## RHTO_03068, Rsm24p in Rhodotorula toruloides [M7X5H6]

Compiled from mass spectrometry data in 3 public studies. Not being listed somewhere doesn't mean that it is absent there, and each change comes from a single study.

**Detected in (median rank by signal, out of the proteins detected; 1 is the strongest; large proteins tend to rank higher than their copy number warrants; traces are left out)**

• cultured cells — #880 of 2800 (3 studies, 600 to 950)

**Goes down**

• 120 h stationary phase vs 48 h exponential phase [Rhodotorula toruloides cells grown on xylose in batch bioreactors]: 1.8x (n=3)
• 168 h late stationary phase vs 48 h exponential phase [Rhodotorula toruloides cells grown on xylose in batch bioreactors]: 1.9x (n=3)